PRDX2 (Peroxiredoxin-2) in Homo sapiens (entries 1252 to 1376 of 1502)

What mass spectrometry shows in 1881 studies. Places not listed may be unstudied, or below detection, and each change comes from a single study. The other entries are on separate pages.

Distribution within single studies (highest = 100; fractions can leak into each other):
* ECRF24 cells 100, A-498 cells 63, ACHN cells 13
* KOPN-8 cells cell surface 100, RS4;11 cells cell surface 78, REH cells cell surface 77, SUP-B15 cells cell surface 58, down to SEM cells cell surface 9
* stratum corneum 100, epidermis 27, dermis 19, subcutis 15
* Mono-Mac-6 cells 100, MV4-11 cells 90, OCI-AML5 cells 88, SIG-M5 cells 87, down to HL-60 cells 1
* A375 cells 100, SK-MEL-1 cells 81, SH-4 cells 52, G-361 cells 47, down to RPMI-7951 cells 34
* MDA-MB-453 cells extracellular vesicles 100, MDA-MB-231 cells extracellular vesicles 23, ZR-75 cells extracellular vesicles 17, MCF7 cells extracellular vesicles 16
* TT cells 100, COR-L24 cells 89, KYSE-270 cells 21, SU.86.86 cells 5
* MIA PaCa-2 cells 100, Hs 766T cells 56, AsPC-1 cells 40, PL45 cells 32
* MKN cells 100, NUGC cells 40, HFE cells 37
* skull 100, vertebra 53, pelvis 42
* HEK293T cells 100, RPE1 cells 84, HCT116 cells 76, U2OS cells 44
* SNU-182 cells 100, Huh7 cells 77, HepG2 cells 75, Hep3B cells 70, down to HLF cells 1
* NCI-H2030 cells 100, K562 cells 96, NCI-H1975 cells 85, MCF7 cells 82, down to SK-MEL-147 cells 1
* SW1990 cells 100, MIA PaCa-2 cells 54, HPAC cells 47, Panc 10.05 cells 25, down to PANC-1 cells 10
* LNCaP cells 100, HepG2 cells 72, K562 cells 48, MCF7 cells 41, down to A549 cells 1
* NCI-H1437 cells culture medium 100, NCI-H1975 cells culture medium 39, NCI-H23 cells culture medium 9
* fractions of blood plasma: extracellular vesicles 100, depleted of abundant proteins 5, whole 4
* astrocytes membranes 100, GIN8 cells membranes 72, GIN31 cells membranes 69, GIN28 cells membranes 43
* pancreatic stellate cells 100, PANC-1 and stellate cell co-culture 49, PANC-1 cells 31
* pancreatic stellate cells 100, PANC-1 and stellate cell co-culture 31, PANC-1 cells 14
* OVSAHO cells 100, IGROV1 cells 48, CaOV3 cells 36, JHOC-5 cells 35, down to NIH:OVCAR-3 cells 9
* red blood cells 100, reticulocytes 49, bone marrow reticulocytes 20
* fractions of neural stem cells: whole 100, cytosol 99, nucleus 24
* red blood cells 100, dermal interstitial fluid 1, blood plasma 1
* fractions of HEK293T cells: whole 100, microsomes 83, REEP5-positive ER membrane vesicles 37
* fractions of HEK293T cells: whole 100, microsomes 94, SEC61b-positive ER membrane vesicles 40
* fractions of aorta: whole extract 100, anion exchange early peak 46, anion exchange late peak 42
* fractions of aorta: whole extract 100, anion exchange late peak 36, heparin cation exchange peak 33
* fractions of MDA-MB-231 cells: motile vesicles 100, blebbisomes 88, large extracellular vesicles 76, small extracellular vesicles 24

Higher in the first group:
* PeS-9 (4 µM, 48 h) vs DMSO vehicle, in human 22Rv1 prostate cancer cells: 2.1-fold (n=3)
* 22Rv1 prostate cancer cells vs benign RWPE-1 cells, both in MEM, in human 22Rv1 prostate cancer cells vs human RWPE-1 benign prostate epithelial cells: 2.3-fold (n=3)
* vemurafenib (24 h) vs untreated, in human A375 melanoma cells: 1.6-fold (n=3)
* about 31-33 weeks vs about 20 weeks of gestation, in albumin-depleted amniotic fluid from pregnant women: 1.5-fold (n=7)
* about 31-33 weeks vs about 26 weeks of gestation, in albumin-depleted amniotic fluid from pregnant women: 1.4-fold (n=7)
* SARS-CoV-2 infection vs mock, in primary human brain astrocytes cultured from healthy cortical tissue: 1.6-fold (n=3)
* HIV-1 and SARS-CoV-2 co-infection vs mock, in primary human brain astrocytes cultured from healthy cortical tissue: 1.5-fold (n=3)
* 24 h after induction vs uninduced, both DMSO vehicle, in chromatin fraction of human BLaER1 cells: 1.5-fold (n=3)
* activated platelet-rich plasma vs platelet-poor plasma, in blood plasma fractions of elderly patients after depletion of abundant proteins: 6.1-fold (n=32)
* 7 days storage vs immediate processing, citrate tube, in large extracellular vesicles isolated from blood plasma of healthy adults: 6.3-fold (n=3)
* end of surgery vs before surgery, in serum of patients undergoing elective major surgery: 7.3-fold (n=20)
* active MSC-EV preparations vs platelet lysate EV control, in extracellular vesicles from conditioned medium of human bone marrow mesenchymal stromal cells vs extracellular vesicles prepared from unconditioned platelet lysate-supplemented culture medium: 1.6-fold (n=3)
* SARS-CoV-2 infection (24 h) vs mock, in human Calu-3 cells: 1.9-fold (n=3)
* complicated lesion vs atheromatous plaque, in human carotid artery tissue: 6.7-fold (n=5)
* complicated lesion vs atheromatous plaque, in human carotid artery tissue: 21-fold (n=5)
* day 25 vs day 0 of differentiation, in human cerebral organoids derived from stem cells: 1.7-fold (n=4)
* day 43 vs day 0 of differentiation, in human cerebral organoids derived from stem cells: 2.7-fold (n=4)
* day 70 vs day 0 of differentiation, in human cerebral organoids derived from stem cells: 3-fold (n=4)
* day 120 vs day 0 of differentiation, in human cerebral organoids derived from stem cells: 2.7-fold (n=4)
* 0.001% blood spike-in vs no blood, in cerebrospinal fluid from human donors: 1.7-fold (n=4)
* 0.01% blood spike-in vs no blood, in cerebrospinal fluid from human donors: 6.1-fold (n=4)
* 0.1% blood spike-in vs no blood, in cerebrospinal fluid from human donors: 65-fold (n=4)
* 1% blood spike-in vs no blood, in cerebrospinal fluid from human donors: 190-fold (n=4)
* cortical organoids (IDMA medium) vs undifferentiated iPSCs, in 10-week cortical organoids differentiated from human induced pluripotent stem cells vs human induced pluripotent stem cells (UCLiOO017-A-1 line): 3.3-fold (n=3)
* cortical organoids (BrainPhys medium) vs undifferentiated iPSCs, in 10-week cortical organoids differentiated from human induced pluripotent stem cells vs human induced pluripotent stem cells (UCLiOO017-A-1 line): 1.8-fold (n=3)
* STOML2 knockout vs wild type, in mitochondria isolated from cultured human cells: 1.5-fold (n=3)
* Torin vs DMSO, in cultured human cells (FamC set): 1.4-fold (n=4)
* P2 + P5 peptides vs untreated, in secreted proteins in serum-free culture supernatant of primary human dermal fibroblasts: quantified only in P2+P5 peptides (n=3)
* 14 days of differentiation (PBS) vs undifferentiated, in human neural stem cells differentiated in culture for 14 days vs human neural stem cells in culture: 1.7-fold (n=3)
* rosiglitazone vs solvent control, in adipocytes differentiated in culture from stromal vascular fraction cells of human subcutaneous adipose tissue: 4.8-fold (n=7)
* embryoid bodies vs iPSCs, in embryoid bodies differentiated from human hi12 iPSCs vs human hi12 induced pluripotent stem cells: 1.7-fold (n=3)
* embryoid body differentiation vs undifferentiated stem cells, in embryoid bodies differentiated from human H9 embryonic stem cells vs human H9 embryonic stem cells: 1.5-fold (n=3)
* late basophilic stage vs proerythroblast/early basophilic stage, in FACS-sorted erythroid cells from in vitro differentiation of human CD34+ hematopoietic stem and progenitor cells: 1.6-fold (n=4)
* polychromatophilic stage vs late basophilic stage, in FACS-sorted erythroid cells from in vitro differentiation of human CD34+ hematopoietic stem and progenitor cells: 1.8-fold (n=4)
* orthochromatic stage vs polychromatophilic stage, in FACS-sorted erythroid cells from in vitro differentiation of human CD34+ hematopoietic stem and progenitor cells: 1.7-fold (n=4)
* V8 protease (24 h) vs vehicle control, in culture medium of human HaCaT keratinocytes: 2.1-fold (n=5)
* gefitinib-resistant HCC827/GR vs parental HCC827, in human HCC827 lung adenocarcinoma cells: 2-fold (n=3)
* CSC-enriched spheroids in serum-free 3D culture vs adherent parental cells in serum-containing medium, in human HCT116 colorectal cancer cells: 2.4-fold (n=3)
* ATPAF1, ATPAF2 and FMC1 triple knockout vs wild type, in mitoplasts from human HEK293 cells: 1.7-fold (n=2)
* TSPAN2 overexpression vs CD63 overexpression, in extracellular vesicles from human HEK-293T cells: 1.8-fold (n=3)
* day 11 vs day 7 of culture, in human hematopoietic stem cells cultured ex vivo: 1.9-fold (n=4)
* day 12 of HC3X differentiation vs day 0 undifferentiated, in human induced pluripotent stem cells undergoing hepatogenic differentiation: 1.8-fold (n=4)
* day 20 of HC3X differentiation vs day 0 undifferentiated, in human induced pluripotent stem cells undergoing hepatogenic differentiation: 1.9-fold (n=4)
* venetoclax-azacitidine resistant subline vs parental, in human HL-60 acute myeloid leukemia cells: 3.9-fold (n=4)
* ionizing radiation-induced senescence vs proliferating cells, in human hTERT RPE-1 retinal pigment epithelial cells: 1.7-fold (n=4)
* Ngn2-induced neurons (18 days) vs hiPSCs, in human hiPSC-derived Ngn2-induced neurons vs human hiPSCs: 2-fold (n=2)
* differentiation time point 10 vs time point 1, in human iPSC-derived NGN2-induced glutamatergic neurons: 1.9-fold (n=2)
* day 10 vs day 0 of neuronal differentiation, in H9 human embryonic stem cells differentiating into induced neurons by NGN2 induction: 1.3-fold (n=2)
* 9 days of differentiation vs undifferentiated iPSCs, in human iPSC-derived NGN2-induced glial-free excitatory neurons (igNeurons) differentiated from iPSCs: 2.5-fold (n=3)
* day 40 neurons vs undifferentiated iPSCs, in human iPSC-derived NGN2-induced glial-free excitatory neurons (igNeurons) differentiated from iPSCs: 3.2-fold (n=3)
* day 7 of neuronal induction vs undifferentiated iPSCs, in human iPSC-derived cells carrying doxycycline-inducible NGN2, cultured feeder-free: 2.6-fold (n=3)
* day 14 of neuronal induction vs undifferentiated iPSCs, in human iPSC-derived cells carrying doxycycline-inducible NGN2, cultured feeder-free: 2.8-fold (n=3)
* aneurysm tissue without thrombus vs control aorta, in infrarenal abdominal aorta tissue from human adults: 3.7-fold (n=5)
* day 60 vs day 5 of maturation, wild type, in human iPSC-derived cardiomyocytes: 2.3-fold (n=3)
* day 7 of neuronal differentiation vs undifferentiated iPSCs, in human KOLF2.1J iPSCs differentiated into neurons in culture: 1.7-fold (n=5)
* day 10 of neuronal differentiation vs undifferentiated iPSCs, in human KOLF2.1J iPSCs differentiated into neurons in culture: 2.6-fold (n=5)
* day 14 of neuronal differentiation vs undifferentiated iPSCs, in human KOLF2.1J iPSCs differentiated into neurons in culture: 2.9-fold (n=5)
* day 21 of neuronal differentiation vs undifferentiated iPSCs, in human KOLF2.1J iPSCs differentiated into neurons in culture: 3-fold (n=5)
* day 28 of neuronal differentiation vs undifferentiated iPSCs, in human KOLF2.1J iPSCs differentiated into neurons in culture: 2.9-fold (n=5)
* day 1 vs day 0 of doxycycline-induced NGN3 differentiation, in human NGN3-inducible iPSC-derived neurons (NGN3m line) differentiated in culture: 1.5-fold (n=3)
* day 3 vs day 0 of doxycycline-induced NGN3 differentiation, in human NGN3-inducible iPSC-derived neurons (NGN3m line) differentiated in culture: 2.2-fold (n=3)
* day 5 vs day 0 of doxycycline-induced NGN3 differentiation, in human NGN3-inducible iPSC-derived neurons (NGN3m line) differentiated in culture: 1.9-fold (n=3)
* ATP6V1E1 knockdown vs non-targeting control, in lysosomes isolated by Lyso-IP from human K562 CRISPRi cells (total lysosomal extract): 1.9-fold (n=3)
* differentiation day 2 (48 h) vs proliferating myoblasts (day -1), in immortalized human KM155C25 skeletal muscle satellite cells: 1.4-fold (n=3)
* differentiation day 3 (72 h) vs proliferating myoblasts (day -1), in immortalized human KM155C25 skeletal muscle satellite cells: 1.4-fold (n=3)
* differentiation day 4 (96 h) vs proliferating myoblasts (day -1), in immortalized human KM155C25 skeletal muscle satellite cells: 1.5-fold (n=3)
* LNCaP prostate cancer cells vs benign RWPE-1 cells, both in MEM, in human LNCaP prostate cancer cells vs human RWPE-1 benign prostate epithelial cells: 1.8-fold (n=3)
* day 15 of differentiation vs day 0, wild type, in human LUHMES cells differentiated towards neurons in culture: 2.5-fold (n=3)
* long-term estrogen-deprived (LTED) vs parental, both serum-starved and unstimulated, in human MCF7 breast cancer cells: 1.5-fold (n=3)
* long-term estrogen-deprived (LTED) cells in their own estrogen-free medium vs parental cells in normal medium, in human MCF7 breast cancer cells: 1.7-fold (n=3)
* long-term estrogen deprivation vs parental regular medium, in human MCF7 breast cancer cells: 1.8-fold (n=3)
* palbociclib (7 days) vs DMSO, in serum-containing medium, in human MDA-MB-231 breast cancer cells: 1.4-fold (n=2)
* palbociclib (7 days) vs DMSO, serum-free medium for the last 24 h, in human MDA-MB-231 breast cancer cells: 1.5-fold (n=3)
* palbociclib (7 days) vs DMSO, in serum-free culture medium of human MDA-MB-231 breast cancer cells: 2.1-fold (n=3)
* formalin-fixed paraffin-embedded vs fresh frozen preservation, in WHO grade I meningioma tumour tissue from patients: 1.5-fold (n=8)
* wild-type COX4I1 cDNA vs empty vector, in mitochondria isolated from COX4I1-knockout human MOLM-13 leukemia cells: 1.6-fold (n=3)
* 100 nM crenolanib vs DMSO control, in extracellular vesicles secreted by human MOLM-14 acute myeloid leukemia cells: 1.6-fold (n=3)
* 10 nM crenolanib plus 50 nM HPI-1 vs DMSO control, in extracellular vesicles secreted by human MOLM-14 acute myeloid leukemia cells: 1.7-fold (n=3)
* day 10 vs day 1 of differentiation, with IGF1, in primary human myotubes differentiated in culture from skeletal muscle myoblasts in serum-free medium: 1.6-fold (n=4)
* neural progenitor cells vs pluripotent stem cells, in neural progenitor cells differentiated from human induced pluripotent stem cells vs human induced pluripotent stem cells: 2.4-fold (n=6)
* 3D neurosphere culture vs 2D monolayer culture, in iPSC-derived neural stem cells from human donors: 1.3-fold (n=5)
* day 21 neural stem cells vs day 0 iPSCs, in 3D neural stem cell spheroids derived from human SBAD2 iPSCs by neural induction vs human SBAD2 induced pluripotent stem cells: 3.2-fold (n=5)
* RMC-7977 (168 h) vs DMSO, in human PANC-1 pancreatic cancer cells: 1.7-fold (n=3)
* 5 uM brequinar (7 days) vs DMSO, in human PaTu-8902 pancreatic cancer cells: 1.6-fold (n=3)
* cisplatin-induced drug-resistant cells vs parental, in single human PC3 prostate cancer cells: 1.6-fold (n=72)
* STAU1 knockdown vs control, in human RD embryonal rhabdomyosarcoma cells: 2.6-fold (n=3)
* erythrocytes vs circulating reticulocytes, in human erythrocytes isolated from peripheral blood vs human circulating reticulocytes isolated from peripheral blood: 2.1-fold (n=4)
* day 3 vs day 0 of neuronal induction, 2D culture, in human ReNcell neural stem cells differentiated into neurons: 1.5-fold (n=2)
* day 8 vs day 0 of neuronal induction, 2D culture, in human ReNcell neural stem cells differentiated into neurons: 1.7-fold (n=2)
* day 18 vs day 0 of neuronal induction, 2D culture, in human ReNcell neural stem cells differentiated into neurons: 1.7-fold (n=2)
* 2 days after wounding vs 1 day after wounding, in full-thickness skin biopsies from leg wounds of healthy older adults: 3-fold (n=14)
* 7 days after wounding vs 1 day after wounding, in full-thickness skin biopsies from leg wounds of healthy older adults: 2.6-fold (n=14)
* synovial sarcoma vs undifferentiated pleomorphic sarcoma, in formalin-fixed paraffin-embedded soft tissue sarcoma tumours from patients: 2.2-fold (n=8)
* periprosthetic joint infection vs non-infectious arthroplasty failure, in sonicate fluid from arthroplasty components removed at revision surgery from people: 1.7-fold (n=24)
* 4 days vs 0 min of differentiation, in human pluripotent stem cells differentiating into cerebral organoids: 1.4-fold (n=4)